Title: Homo sapiens Conserved oligomeric Golgi complex subunit 8 (COG8) (entries 1 to 196 of 392)

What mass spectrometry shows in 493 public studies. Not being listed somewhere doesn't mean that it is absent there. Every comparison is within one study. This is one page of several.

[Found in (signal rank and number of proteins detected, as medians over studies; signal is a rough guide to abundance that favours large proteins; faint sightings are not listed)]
colon goblet cells; rank 1400 of 6800 (1 study)
pleura; rank 1500 of 5500 (1 study)
head and neck squamous cell carcinoma tumor; rank 2000 of 9200 (1 study)
bone marrow plasma cells; rank 1700 of 5900 (1 study)
prostate tumor xenograft; rank 860 of 1500 (1 study)
LS180 cells; rank 2300 of 11000 (1 study)
transplanted colon organoids; rank 1500 of 4700 (1 study)
KM12SM cells; rank 1900 of 6700 (1 study)
intestinal epithelial cell monolayers; rank 1700 of 5500 (1 study)
pancreatic islets; rank 1800 of 5800 (2 studies, 1600 to 2100)
melanoma; rank 2100 of 7400 (2 studies, 1900 to 2400)
jejunal mucosa; rank 2000 of 6400 (1 study)
colon organoids; rank 2200 of 7500 (1 study)
jejunal enterocytes; rank 2000 of 6200 (1 study)
breast tumor; rank 1800 of 4900 (3 studies, 1700 to 3300)
prostate cancer organoids; rank 2200 of 7100 (1 study)
Huh7 cells (Homo sapiens with SARS coronavirus); rank 2100 of 6500 (1 study)
kidney tubular epithelial cells; rank 2600 of 9200 (1 study)
SNU-387 cells; rank 2100 of 6300 (2 studies, 660 to 3600)
TT cells; rank 2500 of 8100 (1 study)
testis; rank 2100 of 5700 (1 study)
SW1463 cells; rank 2600 of 8600 (1 study)
prostate tumor orthograft (Homo sapiens with Mus musculus); rank 1600 of 3000 (1 study)
Huh7 cells (Homo sapiens with MERS coronavirus); rank 2400 of 6900 (1 study)
placenta barrier model; rank 2400 of 7000 (1 study)
KM12C cells; rank 2400 of 6800 (1 study)
pancreatic neuroendocrine neoplasm; rank 2400 of 7000 (1 study)
osteoblasts; rank 2500 of 7100 (1 study)
skin organoid epidermis; rank 2500 of 7100 (1 study)
myotubes; rank 2100 of 4800 (1 study)
hTERT RPE-1 cells; rank 2700 of 7800 (2 studies, 2500 to 2800)
organotypic epidermis; rank 2500 of 6700 (1 study)
jejunal enteroids; rank 2500 of 6700 (1 study)
A-498 cells; rank 2600 of 7400 (1 study)
patient-derived tumoroids; rank 2500 of 6600 (1 study)
lymphoma cell lines; rank 3000 of 9100 (1 study)
enteroids; rank 2500 of 6300 (1 study)
HL-60 cells; rank 2300 of 5600 (2 studies, 1900 to 2800)
TIG-3 cells; rank 2600 of 6700 (1 study)
HFFF2 cells (Homo sapiens with Human betaherpesvirus 5); rank 2600 of 6800 (1 study)
cultured breast cell line; rank 2600 of 6900 (1 study)
bile duct; rank 2200 of 4600 (1 study)
giant cell tumor of bone cells; rank 2700 of 7000 (1 study)
JJN-3 cells; rank 3000 of 8400 (1 study)
bone marrow mesenchymal stem cells; rank 2400 of 5500 (2 studies, 2300 to 2500)
D283 Med cells; rank 3200 of 9600 (1 study)
MCF7 and T47D cells; rank 2800 of 7400 (1 study)
exocrine pancreas; rank 2700 of 6700 (1 study)
medulloblastoma tumor; rank 2900 of 8300 (1 study)
LS1034 cells; rank 2900 of 7900 (1 study)
granulosa cells; rank 2200 of 4600 (1 study)
Ewing sarcoma xenograft tumors (Homo sapiens with Mus musculus); rank 2400 of 5600 (1 study)
22Rv1 cells; rank 2500 of 6000 (5 studies, 1900 to 2900)
iPSC-derived endothelial cells; rank 2700 of 6700 (1 study)
KYSE-270 cells; rank 3000 of 8300 (1 study)
SU.86.86 cells; rank 3000 of 7900 (1 study)
kidney; rank 2700 of 6400 (1 study)
ovarian clear cell carcinoma cells; rank 2600 of 6100 (1 study)
DKFZ-BT40 cells; rank 2500 of 5600 (1 study)
SK-N-BE(2) cells; rank 2900 of 7600 (1 study)
kidney tubules; rank 2400 of 5000 (1 study)
Flp-In 293 cells; rank 3000 of 7700 (1 study)
HFFF2 cells; rank 2800 of 6700 (1 study)
low-grade serous ovarian cancer cells; rank 2000 of 3400 (1 study)
intestine; rank 1800 of 2600 (1 study)
iPSC-derived cardioids; rank 2300 of 4600 (1 study)
skin fibroblasts; rank 3000 of 7300 (2 studies, 2900 to 3200)
pancreas; rank 2800 of 6200 (3 studies, 1600 to 4200)
LNCaP AI cells; rank 2900 of 6700 (1 study)
MCF-7 cells; rank 2900 of 6400 (20 studies, middle half 2600 to 3200)
MFM223 and MDA-MB-231 cells; rank 3000 of 6900 (1 study)
colorectal adenoma; rank 2600 of 5200 (2 studies)
BT-474 cells; rank 2700 of 5800 (4 studies, 2000 to 3700)
skeletal muscle; rank 2500 of 4900 (2 studies, 2000 to 3100)
Huh7 cells (Homo sapiens with Severe acute respiratory syndrome coronavirus 2); rank 3200 of 7600 (1 study)
liver spheroids; rank 2800 of 5900 (1 study)
thoracic aorta; rank 3000 of 6800 (1 study)
LNCaP cells; rank 3000 of 6400 (4 studies, 2500 to 4000)
osteosarcoma cells; rank 3100 of 7100 (1 study)
sperm; rank 2600 of 5000 (4 studies, 420 to 3400)
nasal mucosa; rank 2300 of 4000 (1 study)
Ramos cells; rank 3000 of 6700 (2 studies, 2800 to 3300)
SK-MEL-28 cells; rank 3900 of 11000 (1 study)
T47D cells; rank 2800 of 5700 (4 studies, 1700 to 3300)
glioblastoma cells; rank 3500 of 8700 (2 studies, 3200 to 3800)
BE(2)-C cells; rank 3200 of 7400 (1 study)
articular chondrocytes; rank 3200 of 7200 (1 study)
U-87 MG cells; rank 3400 of 7900 (2 studies, 3200 to 3500)
Ewing sarcoma cells; rank 3200 of 7300 (1 study)
Ishikawa cells; rank 3100 of 6800 (1 study)
BT-549 cells; rank 3200 of 7000 (3 studies, 2300 to 4600)
HepG2 cells; rank 3200 of 7200 (15 studies, middle half 2500 to 3600)
OCI-Ly1 cells; rank 3400 of 7900 (1 study)
KCNR cells; rank 3600 of 8700 (1 study)
mesenchymal stem cells; rank 3200 of 6900 (2 studies, 2400 to 3900)
induced hepatocytes; rank 2900 of 5900 (1 study)
NALM-6 cells; rank 3500 of 8100 (1 study)
intestinal organoid monolayers (Homo sapiens with microbial community); rank 3100 of 6300 (1 study)
MelJuSo cells; rank 3100 of 6700 (1 study)
H460 cells; rank 3100 of 6500 (1 study)
HepAD38 cells; rank 2600 of 4400 (1 study)
WM239A cells; rank 3300 of 7200 (1 study)
HEK293T cells (Homo sapiens with Severe acute respiratory syndrome coronavirus 2); rank 2800 of 5200 (1 study)
H441 cells; rank 3400 of 7700 (2 studies, 3100 to 3800)
skin; rank 2900 of 5400 (1 study)
EBC-1 cells; rank 3300 of 7100 (1 study)
IMR-90 cells; rank 3400 of 7500 (1 study)
DKFZ-BT66 cells; rank 3000 of 5700 (1 study)
blood platelets; rank 2500 of 4100 (1 study)
RC-K8 cells; rank 3500 of 7800 (1 study)
GSC456 glioblastoma stem cells; rank 3300 of 7000 (1 study)
NCI-H929 cells; rank 3600 of 8500 (1 study)
SW480 cells; rank 3500 of 7900 (5 studies, 3100 to 5200)
iPSC-derived midbrain dopaminergic neurons; rank 3300 of 6800 (2 studies, 2100 to 4400)
LX-2 cells; rank 3400 of 7300 (2 studies, 3300 to 3500)
Mast97 cells; rank 3700 of 8700 (1 study)
HEK293T cells; rank 3400 of 7100 (21 studies, middle half 2800 to 4000)
DAOY cells; rank 3300 of 7000 (1 study)
iPSC-derived dopaminergic neurons; rank 3800 of 8800 (1 study)
limbal epithelial stem cells; rank 2600 of 4100 (1 study)
SEM cells; rank 3600 of 8100 (1 study)
SCaBER cells; rank 3000 of 5400 (1 study)
valve interstitial cells; rank 3500 of 7600 (1 study)
cultured cancer cells; rank 3700 of 8300 (1 study)
bone marrow mesenchymal stromal cells; rank 3100 of 5800 (1 study)
midbrain organoids; rank 3200 of 6300 (1 study)
colon; rank 2700 of 4400 (3 studies, 1600 to 4100)
kidney tubulointerstitium; rank 3400 of 6800 (1 study)
tumor; rank 3200 of 6200 (1 study)
OV81.2 cells; rank 3500 of 7200 (1 study)
A2780 cells; rank 3600 of 7600 (2 studies, 2000 to 5100)
A431 cells; rank 3700 of 8000 (2 studies, 3500 to 3800)
pancreatic cancer cells; rank 3200 of 5900 (2 studies, 2300 to 4000)
SW620 cells; rank 3400 of 6800 (3 studies, 2800 to 4000)
SW1990 cells; rank 3500 of 7000 (1 study)
A549 cells (Homo sapiens with Influenza A virus); rank 3900 of 8800 (2 studies, 3500 to 4300)
Hs 578T cells; rank 3100 of 5500 (1 study)
SK-MEL-147 cells; rank 3700 of 8000 (1 study)
293T cells; rank 3600 of 7600 (1 study)
iPSC-derived cardiomyocytes; rank 3900 of 8800 (2 studies, 3000 to 4800)
MDA-MB-231 cells; rank 3400 of 6500 (12 studies, middle half 3100 to 3600)
293T cells (Homo sapiens with Severe acute respiratory syndrome coronavirus 2); rank 3600 of 7600 (1 study)
Huh7 xenograft tumor (Homo sapiens with Mus musculus); rank 2800 of 4400 (1 study)
MD55A3 cells; rank 3700 of 7700 (1 study)
lung; rank 3900 of 8800 (3 studies, 3200 to 4200)
OE33 cells; rank 3100 of 5500 (1 study)
MAST109 cells; rank 3900 of 8700 (1 study)
cholangiocytes; rank 3600 of 7500 (1 study)
A549-hACE2 cells (Homo sapiens with Severe acute respiratory syndrome coronavirus 2); rank 3500 of 6700 (1 study)
DLD-1 cells; rank 3700 of 7800 (4 studies, 3100 to 4100)
KM12L4a cells; rank 3200 of 5600 (1 study)
HEK293 Flp-In cells; rank 3900 of 8400 (1 study)
OVCAR-8 cells; rank 3400 of 6300 (2 studies, 3300 to 3500)
NCI-H1568 cells; rank 3600 of 7200 (1 study)
cervical squamous cell carcinoma cells; rank 3400 of 6300 (1 study)
MDA-MB-415 cells; rank 2700 of 4000 (1 study)
Jurkat cells; rank 3700 of 7500 (9 studies, middle half 3500 to 3800)
A549-hACE2 cells; rank 3500 of 6700 (1 study)
mammary epithelial and breast cancer cell lines; rank 2800 of 4300 (1 study)
SK-BR-3 cells; rank 3200 of 5600 (1 study)
NCI-H2030 cells; rank 3400 of 6200 (1 study)
A375 cells; rank 3500 of 6500 (8 studies, middle half 3100 to 3700)
HFFF-TERT fibroblasts (Homo sapiens with human cytomegalovirus); rank 3700 of 7300 (1 study)
MCF10A cells; rank 3700 of 7200 (5 studies, 2500 to 4500)
liver sinusoidal endothelial cells; rank 3600 of 6800 (1 study)
mesangial cells; rank 3600 of 6800 (1 study)
BT-20 cells; rank 3400 of 6000 (2 studies, 2500 to 4200)
colon mucosa; rank 2900 of 4600 (2 studies, 2900 to 3000)
NB1 cells; rank 4000 of 8300 (2 studies, 2900 to 5000)
ARPE-19 cells; rank 4000 of 8300 (1 study)
Flp-In T-REx 293 cells; rank 4000 of 8300 (1 study)
umbilical vein endothelial cells; rank 3300 of 5900 (3 studies, 3000 to 3400)
SiHa cells (Homo sapiens with Human papillomavirus type 16); rank 2700 of 3900 (1 study)
HT-1080 cells; rank 4000 of 8200 (3 studies, 2900 to 4300)
cancer-associated fibroblasts; rank 3600 of 6700 (2 studies, 3200 to 4000)
retinal pigment epithelium; rank 3700 of 7100 (1 study)
esophagus; rank 3400 of 5900 (2 studies, 2900 to 3900)
COR-L24 cells; rank 4100 of 8500 (1 study)
induced neurons; rank 3800 of 7600 (3 studies, 2800 to 4600)
lentoid bodies; rank 4100 of 8700 (1 study)
A673 cells; rank 3400 of 5900 (2 studies, 3100 to 3800)
T24 cells; rank 3500 of 6400 (2 studies, 2000 to 5100)
cortical organoids; rank 3100 of 4900 (1 study)
HT-29 cells; rank 4100 of 8300 (4 studies, 2800 to 4600)
dentate gyrus; rank 3100 of 4900 (1 study)
Caco-2 cells; rank 3700 of 6800 (3 studies, 2400 to 4200)
SH-SY5Y cells; rank 3900 of 7500 (11 studies, middle half 3600 to 4000)
dental pulp stem cells; rank 3000 of 4400 (1 study)
NCI-H660 cells; rank 4400 of 9500 (1 study)
induced pluripotent stem cells; rank 3900 of 7700 (10 studies, middle half 3200 to 4500)
medulloblastoma; rank 3900 of 7700 (2 studies, 2900 to 5000)
SaOS-2 cells; rank 3800 of 7000 (1 study)
T-ALL cells; rank 3900 of 7500 (1 study)
U1 cells (Homo sapiens with Human immunodeficiency virus 1); rank 3600 of 6400 (1 study)
pericytes; rank 3600 of 6500 (1 study)
HaCaT cells; rank 4100 of 8400 (3 studies, 4100 to 4600)